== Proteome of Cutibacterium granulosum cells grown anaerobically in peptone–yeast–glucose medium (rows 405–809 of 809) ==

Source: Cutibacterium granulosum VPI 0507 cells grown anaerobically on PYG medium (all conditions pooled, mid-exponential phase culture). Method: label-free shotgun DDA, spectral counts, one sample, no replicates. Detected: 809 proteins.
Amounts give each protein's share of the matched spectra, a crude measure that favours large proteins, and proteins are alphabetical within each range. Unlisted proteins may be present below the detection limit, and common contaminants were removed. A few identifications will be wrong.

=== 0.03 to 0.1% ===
Acyl carrier protein (acpP); Adenylate kinase (adk); Chorismate synthase (aroC); ATP synthase subunit b (atpF); ATP synthase gamma chain (atpG); Carbamoyl phosphate synthase small chain (carA); ATP-dependent Clp protease proteolytic subunit (clpP); Pantothenate kinase (coaA); Coenzyme A biosynthesis bifunctional protein CoaBC (coaBC); Phosphopantetheine adenylyltransferase (coaD); Cobyric acid synthase (cobQ); Nicotinate-nucleotide--dimethylbenzimidazole phosphoribosyltransferase (cobT); D-alanine--D-alanine ligase (ddl); Deoxyribose-phosphate aldolase (deoC); Uridine phosphorylase (deoD); Chromosomal replication initiator protein DnaA (dnaA); Deoxyuridine 5'-triphosphate nucleotidohydrolase (dut); Signal recognition particle receptor FtsY (ftsY); Lipid II isoglutaminyl synthase (glutamine-hydrolyzing) subunit GatD (gatD).
Glycine cleavage system H protein (gcvH); Alpha-1,4-glucan:maltose-1-phosphate maltosyltransferase (glgE); Glutamate--tRNA ligase (gltX); Transcription elongation factor GreA (greA); PhoH-like protein (H641_00130); 3-oxoacyl-ACP reductase (H641_00312); Putative stomatin/prohibitin-family membrane protease subunit YbbK (H641_00342); DNA topoisomerase (ATP-hydrolyzing) (H641_01126); FHA domain-containing protein (H641_01256); PAC2 family protein (H641_01341); UbiD family decarboxylase (H641_01473); ADP/GDP-polyphosphate phosphotransferase (H641_01558); Probable transcriptional regulatory protein H641_01718 (H641_01718); HdeD domain-containing protein (H641_01763); TIGR03085 family protein (H641_01783); Glycogen debranching protein GlgX (H641_01828); Adhesin (H641_01903); L-threonylcarbamoyladenylate synthase (H641_01993); histidine kinase (H641_02063).
Glyceraldehyde-3-phosphate dehydrogenase (H641_02147); Integral membrane protein (H641_02152); Putative exodeoxyribonuclease V, gamma subunit (H641_02202); NAD(+) diphosphatase (H641_02217); DNA 3'-5' helicase (H641_02222); Lipoprotein (H641_02322); Peptidase M23 family protein (H641_02357); Ketol-acid reductoisomerase (H641_02448); HIT family protein (H641_02453); Chromosome partitioning protein (H641_02513); DNA repair protein RecN (H641_02538); 2-oxoisovalerate dehydrogenase subunit alpha (H641_02598); 5'-nucleotidase (H641_02613); Peptidase family S51 (H641_02633); YCII-related domain-containing protein (H641_02653); Short chain dehydrogenase (H641_02733); Acyltransferase (H641_02738); Nuclease SbcCD subunit D (H641_02803); RecF/RecN/SMC N-terminal domain protein (H641_02808).
Aminotransferase, class IV (H641_02828); Chromosome partitioning protein ParA (H641_03083); Uncharacterized protein (H641_03515); Peptidase, M16 family protein (H641_03597); Peptidase, M16 (Pitrilysin) family protein (H641_03602); Lactose phosphotransferase system repressor (H641_03692); phosphomannomutase (H641_04518); Aerotaxis receptor Aer (H641_04578); Polysaccharide deacetylase (H641_04628); Sensor-like histidine kinase SenX3 (H641_04638); rRNA methyltransferase (H641_04688); Galactokinase (H641_04738); Histidine ammonia-lyase (H641_04834); Peptidyl-prolyl cis-trans isomerase (H641_04896); Endoribonuclease L-PSP (H641_04986); Integral membrane protein (H641_05006); Uncharacterized protein (H641_05128); Hypoxanthine phosphoribosyltransferase (H641_05175); Acetyltransferase, GNAT family protein (H641_05555).
Alkyl hydroperoxide reductase (H641_05580); methylated-DNA--[protein]-cysteine S-methyltransferase (H641_05756); N-acetylmuramoyl-L-alanine amidase (H641_05813); ABC transporter ATP-binding protein (H641_05853); LppM domain-containing protein (H641_06148); Pseudouridine synthase (H641_06603); Transcriptional regulatory protein PdtaR (H641_06613); Dihydrofolate synthase/folylpolyglutamate synthase (H641_06755); DNA-binding protein HU (H641_07015); GntR family transcriptional regulator (H641_07317); Gluconokinase (H641_07322); PTS sugar transporter subunit IIA (H641_07407); Glycosyl transferase, group 1 (H641_07417); CT398-like coiled coil hairpin domain-containing protein (H641_07507); Ferredoxin (H641_07597); Putative LytR family regulatory protein (H641_07707); Protein tyrosine phosphatase (H641_07742); Capsular exopolysaccharide biosynthesis protein (H641_07747); DJ-1/PfpI family protein (H641_07807).
Putative ABC transporter (H641_08038); Alpha-glucosidase/amylase family protein (H641_08090); Metal-binding protein (H641_08420); Basic membrane lipoprotein (H641_08687); L-serine dehydratase (H641_08722); ABC transporter ATP-binding protein (H641_08742); Metal binding protein (H641_08912); Cold-shock protein (H641_09009); DUF3027 domain-containing protein (H641_09014); Exopolyphosphatase (H641_09225); 2',3'-cyclic-nucleotide 2'-phosphodiesterase (H641_09413); Glycosyl transferase (H641_09633); Superoxide dismutase (H641_09648); Glutamyl-tRNA reductase (hemA); ATP phosphoribosyltransferase (hisG); 2-C-methyl-D-erythritol 4-phosphate cytidylyltransferase (ispD); 4-diphosphocytidyl-2-C-methyl-D-erythritol kinase (ispE); 4-hydroxy-3-methylbut-2-enyl diphosphate reductase (ispH); Urocanate hydratase (L860_00005).
Glutamine amidotransferase (L860_00090); Transferase (L860_00200); Uncharacterized protein (L860_00210); D-alanyl-D-alanine carboxypeptidase/D-alanyl-D-alanine-endopeptidase (L860_00290); Oxidoreductase (L860_00390); Uroporphyrinogen-III synthase (L860_00425); Uroporphyrinogen decarboxylase (L860_00440); Fructose-2,6-bisphosphatase (L860_00505); Sortase family protein (L860_00855); YprB ribonuclease H-like domain-containing protein (L860_00875); Chorismate-utilising enzyme C-terminal domain-containing protein (L860_00900); Drug:proton antiporter (L860_00905); NADH-quinone oxidoreductase subunit J (L860_00955); Peptidase M13 (L860_01010); Sortase family protein (L860_01225); PknH-like extracellular domain-containing protein (L860_01715); Phosphoglycerate mutase (L860_02060); Putative gluconeogenesis factor (L860_02090); Fe-S oxidoreductase (L860_02140).
Phosphoheptose isomerase (L860_02345); 4-alpha-glucanotransferase (L860_02365); dITP/XTP pyrophosphatase (L860_02415); Thioesterase (L860_02665); Glycine/betaine ABC transporter substrate-binding protein (L860_02940); ATP-dependent DNA helicase RecG (L860_02995); Amidohydrolase (L860_03060); ATP-binding protein (L860_03290); Tetratricopeptide repeat protein (L860_03310); Hydrolase (L860_03315); RNA helicase (L860_03415); Cell division protein FtsK (L860_03490); Metal-dependent phosphoesterase (L860_03620); ATP-binding protein (L860_03640); PTS mannose transporter subunit IIABC (L860_04005); Maltokinase (L860_04015); Amino acid-binding protein (L860_04060); Succinate-semialdehyde dehydrogenase (L860_04355); Ornithine carbamoyltransferase (L860_04515).
HIT family hydrolase (L860_04650); Cobalamin biosynthesis protein CbiX (L860_04685); DUF3071 domain-containing protein (L860_04760); ABC transporter substrate-binding protein (L860_05025); DUF3097 domain-containing protein (L860_05035); Enoyl-[acyl-carrier-protein] reductase (L860_05270); Iron ABC transporter ATP-binding protein (L860_05280); rRNA methyltransferase (L860_05300); L-aspartate oxidase (L860_05390); ABC transporter (L860_05555); CRISPR-associated protein CasB (L860_05630); CRISPR-associated protein Cas3 (L860_05640); Amidase (L860_06395); Methionine synthase (L860_06400); ATPase AAA (L860_06610); Jag (L860_06765); 6-phosphofructokinase (L860_07000); Peptidoglycan bridge formation protein FemAB (L860_07100); Endonuclease IV (L860_07120).
Uncharacterized protein (L860_07520); Schlafen AlbA-2 domain-containing protein (L860_07525); uroporphyrinogen-III C-methyltransferase (L860_07590); Ascorbate-specific PTS system EIIA component (L860_07625); 2-dehydropantoate 2-reductase (L860_07735); Alkaline phosphatase (L860_07865); ATP-dependent helicase (L860_07920); Methyltransferase (L860_08125); Glutamine synthetase (L860_08205); Membrane protein (L860_08275); 6-phosphogluconate dehydrogenase (L860_08305); mannose-6-phosphate isomerase (L860_08355); DNA 3'-5' helicase (L860_08380); N-acetylglucosamine-6-phosphate deacetylase (L860_08440); Molybdopterin molybdenumtransferase (L860_08495); ABC-type polar-amino-acid transporter (L860_08810); tRNA adenosine deaminase (L860_08955); NAD(P)H-quinone oxidoreductase (L860_09015); UTP--glucose-1-phosphate uridylyltransferase (L860_09040).
DNA topoisomerase (ATP-hydrolyzing) (L860_09115); Membrane protein (L860_09220); Polysaccharide pyruvyl transferase domain-containing protein (L860_09280); Cytochrome BD ubiquinol oxidase subunit I (L860_09385); Fatty acid ABC transporter ATP-binding/permease protein (L860_09395); Phosphatase (L860_09415); GNAT family acetyltransferase (L860_11210); Riboflavin synthase (L860_12280); DNA ligase (ligA); S-ribosylhomocysteine lyase (luxS); 1,4-dihydroxy-2-naphthoyl-CoA synthase (menB); tRNA-2-methylthio-N(6)-dimethylallyladenosine synthase (miaB); tRNA-specific 2-thiouridylase MnmA (mnmA); UDP-N-acetylglucosamine--N-acetylmuramyl-(pentapeptide) pyrophosphoryl-undecaprenol N-acetylglucosamine transferase (murG); Probable nicotinate-nucleotide adenylyltransferase (nadD); ADP-dependent (S)-NAD(P)H-hydrate dehydratase (nnrD); Endonuclease NucS (nucS); Phenylalanine--tRNA ligase alpha subunit (pheS); NAD kinase (ppnK).
Gamma-glutamyl phosphate reductase (proA); Glutamate 5-kinase (proB); Pyrroline-5-carboxylate reductase (proC); Phosphoribosylformylglycinamidine cyclo-ligase (purM); Phosphoribosylglycinamide formyltransferase (purN); Phosphoribosylformylglycinamidine synthase subunit PurQ (purQ); Formyltetrahydrofolate deformylase (purU); Dihydroorotase (pyrC); Dihydroorotate dehydrogenase (pyrD); Orotate phosphoribosyltransferase (pyrE); DNA repair protein RadA (radA); Protein RecA (recA); GTP cyclohydrolase-2 (ribA); Ribonuclease PH (rph); Large ribosomal subunit protein uL10 (rplJ); Large ribosomal subunit protein uL11 (rplK); Small ribosomal subunit protein bS6 (rpsF); Small ribosomal subunit protein uS10 (rpsJ); Small ribosomal subunit protein uS15 (rpsO).
Small ribosomal subunit protein bS16 (rpsP); Ribosomal silencing factor RsfS (rsfS); Small ribosomal subunit biogenesis GTPase RsgA (rsgA); Ribosomal RNA small subunit methyltransferase I (rsmI); Tryptophan synthase beta chain (trpB); tRNA pseudouridine synthase B (truB); tRNA N6-adenosine threonylcarbamoyltransferase (tsaD); Uracil-DNA glycosylase (ung); Uracil phosphoribosyltransferase (upp); UvrABC system protein A (uvrA); Exodeoxyribonuclease 7 large subunit (xseA).

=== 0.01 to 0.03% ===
ATP synthase subunit delta (atpH); Adenosylmethionine-8-amino-7-oxononanoate aminotransferase (bioA); Biotin synthase (bioB); ATP-dependent dethiobiotin synthetase BioD (bioD); ATP-dependent Clp protease ATP-binding subunit ClpX (clpX); DNA primase (dnaG); Elongation factor P (efp); Methionyl-tRNA formyltransferase (fmt); Ribosome-recycling factor (frr); ATP-dependent zinc metalloprotease FtsH (ftsH).
Ribosomal RNA small subunit methyltransferase G (gidB); Protein GrpE (grpE); NifU-like protein (H641_00277); 3-carboxymuconate cyclase (H641_00362); DUF3052 domain-containing protein (H641_00839); DUF3710 domain-containing protein (H641_01166); Division initiation protein (H641_01251); Cupin (H641_01376); Glycerophosphodiester phosphodiesterase family protein (H641_01401); Translocase subunit (H641_01693).
Corrinoid adenosyltransferase (H641_01928); ABC transporter, ATP-binding protein (H641_02108); Uncharacterized protein (H641_02157); Putative hydrolase (H641_02177); PPM-type phosphatase domain-containing protein (H641_02237); Acyltransferase (H641_02404); Putative long-chain-fatty-acid--CoA ligase/synthetase (H641_02713); Carbohydrate kinase, PfkB family protein (H641_02833); L,D-transpeptidase (H641_02933); Uncharacterized protein (H641_03003).
Glycerol transporter (H641_03023); cAMP factor (H641_03053); Thioredoxin (H641_03058); ABC transporter substrate-binding protein (H641_03445); DUF4432 domain-containing protein (H641_03505); IrrE N-terminal-like domain-containing protein (H641_03737); Thiamine-binding protein domain-containing protein (H641_03837); Thiol reductant ABC exporter, CydD subunit (H641_03897); Cell division protein FtsI (H641_03972); Protein phosphatase 2C (H641_03982).
FHA domain-containing protein (H641_03992); Transcriptional regulator (H641_04037); ABC transporter ATP-binding protein (H641_04042); Flavin reductase-like protein (H641_04508); RNA methyltransferase, TrmH family protein (H641_04558); Sensory transduction protein RegX3 (H641_04643); Glycerophosphoryl diester phosphodiesterase (H641_04748); Uncharacterized protein (H641_04769); PRC-barrel domain-containing protein (H641_04809); Allantoate amidohydrolase (H641_04856).
DUF885 domain-containing protein (H641_05118); Multidrug transporter (H641_05295); Ferric nitrobindin-like protein (H641_05520); Folate-binding protein YgfZ (H641_05525); ErfK/YbiS/YcfS/YnhG (H641_05540); Cytidine and deoxycytidylate deaminase zinc-binding region (H641_05783); Surface-anchored fimbrial subunit (H641_05828); NADH dehydrogenase (H641_05898); HpcH/HpaI aldolase/citrate lyase family protein (H641_05968); Serine acetyltransferase (H641_06238).
Glucokinase (H641_06403); Acyltransferase (H641_06408); Phospho-2-dehydro-3-deoxyheptonate aldolase (H641_06418); Cell division protein FtsI (H641_06518); Nucleoside triphosphate pyrophosphatase (H641_06885); biotin--[biotin carboxyl-carrier protein] ligase (H641_06905); Cell envelope-related transcriptional attenuator (H641_06940); Ferrous iron transport protein B (H641_07040); Iron binding protein from the HesB_IscA_SufA family protein (H641_07247); Secreted protein (H641_07372).
Bacterial SCP orthologue domain-containing protein (H641_07447); Phosphoribosyl transferase domain-containing protein (H641_07622); Periplasmic solute binding family protein (H641_07637); Hydrolase, alpha/beta fold family protein (H641_07702); Sugar transferase (H641_07712); Pyridoxamine 5'-phosphate oxidase putative domain-containing protein (H641_07932); Aldo/keto reductase (H641_08555); ABC transporter ATP-binding protein (H641_08692); Phosphoglycerate mutase family protein (H641_08772); Thioredoxin (H641_09054).
FmdB family transcriptional regulator (H641_09086); Septum formation initiator family protein (H641_09220); Transglutaminase-like domain-containing protein (H641_09638); HigA family addiction module antidote protein (H641_09643); Methyltransferase small domain-containing protein (H641_09678); non-specific serine/threonine protein kinase (H641_09773); Divergent AAA domain-containing protein (H641_09937); GTPase HflX (hflX); Translation initiation factor IF-1 (infA); 8-amino-7-oxononanoate synthase (L860_00060).
Peptide ABC transporter substrate-binding protein (L860_00085); Uncharacterized protein (L860_00320); DNA integrity scanning protein DisA (L860_00460); Peptidase M22 (L860_01580); Transcriptional regulator (L860_01770); Heat-shock protein Hsp20 (L860_01850); Uridine kinase (L860_02195); Glycosyl transferase family 2 (L860_02305); thioredoxin-dependent peroxiredoxin (L860_02565); Acetyltransferase (L860_02875).
Calcineurin-like phosphoesterase domain-containing protein (L860_03440); ABC transporter substrate-binding protein (L860_03745); Beta-lactamase (L860_04220); ATPase AAA (L860_04255); Shikimate dehydrogenase substrate binding N-terminal domain-containing protein (L860_04280); DNA polymerase III subunit epsilon (L860_04350); Acetyl-CoA hydrolase (L860_04445); pyridoxal kinase (L860_04475); Carbamate kinase (L860_04520); adenosylhomocysteine nucleosidase (L860_04570).
Thymidine kinase (L860_04765); ABC transporter substrate-binding protein (L860_04845); Glycolipid-binding domain-containing protein (L860_04895); Isochorismate synthase (L860_04995); Inositol monophosphatase (L860_05040); DoxX protein (L860_05065); Nicotinate-nucleotide pyrophosphorylase [carboxylating] (L860_05385); CRISPR-associated protein Cas5 (L860_05620); phosphoserine phosphatase (L860_06370); Uncharacterized protein (L860_06420).
4-amino-5-aminomethyl-2-methylpyrimidine hydrolase (L860_06500); ROK family transcriptional regulator (L860_06540); Oxidoreductase (L860_06555); Multidrug ABC transporter ATPase (L860_06565); Aldolase (L860_06580); Membrane protein insertase YidC (L860_06760); Protein kinase domain-containing protein (L860_06870); Suppressor of fused-like domain-containing protein (L860_06895); Dihydrofolate reductase (L860_07065); PTS galactitol transporter subunit IIB (L860_07255).
Alpha-amylase (L860_07270); Aldehyde dehydrogenase (L860_07375); Pyridoxal phosphate homeostasis protein (L860_07705); DeoR family transcriptional regulator (L860_07815); Aldose epimerase (L860_07890); YbjN domain-containing protein (L860_07950); ATP-dependent helicase (L860_07970); Acyl-CoA thioesterase 2 (L860_07975); GTP cyclohydrolase 1 type 2 homolog (L860_08225); Glycerophosphodiester phosphodiesterase (L860_08270).
Lipoprotein (L860_08595); Replicative DNA helicase (L860_08730); LytR/CpsA/Psr regulator C-terminal domain-containing protein (L860_08925); HAD family hydrolase (L860_09035); EcsC family protein (L860_09055); Adhesin domain-containing protein (L860_09760); LexA repressor (lexA); Diaminopimelate decarboxylase (lysA); Homoserine O-acetyltransferase (metX); UDP-N-acetylenolpyruvoylglucosamine reductase (murB).
Nucleoside diphosphate kinase (ndk); Transcriptional repressor NrdR (nrdR); NADH-quinone oxidoreductase subunit H (nuoH); Oligoribonuclease (orn); Peptidyl-tRNA hydrolase (pth); Aspartate carbamoyltransferase (pyrB); Dihydroorotate dehydrogenase B (NAD(+)), electron transfer subunit (pyrK); Large ribosomal subunit protein uL29 (rpmC); Ribosomal RNA small subunit methyltransferase H (rsmH); Holliday junction branch migration complex subunit RuvB (ruvB).
Thiamine-monophosphate kinase (thiL); Hydroxyethylthiazole kinase (thiM); Homoserine kinase (thrB); Thymidylate synthase (thyA); Thymidylate kinase (tmk); UvrABC system protein C (uvrC).